# Chaetomium thermophilum Nascent polypeptide-associated complex subunit alpha (CTHT_0014480)

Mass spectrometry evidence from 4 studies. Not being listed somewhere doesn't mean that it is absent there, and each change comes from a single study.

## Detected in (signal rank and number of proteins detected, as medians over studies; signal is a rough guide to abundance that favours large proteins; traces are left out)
cultured cells	rank 47 of 5000 (1 study)
mycelium	rank 890 of 3700 (1 study)

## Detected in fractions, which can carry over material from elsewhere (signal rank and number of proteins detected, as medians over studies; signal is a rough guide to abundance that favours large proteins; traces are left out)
cultured cells, high-molecular-weight SEC fractions	rank 130 of 3000 (1 study)

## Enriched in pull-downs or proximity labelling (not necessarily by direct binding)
IgG-Sepharose TAP pull-outs from mycelium of Chaetomium thermophilum; Naa15 pull-down vs untagged wild-type control: 9.3x (n=3)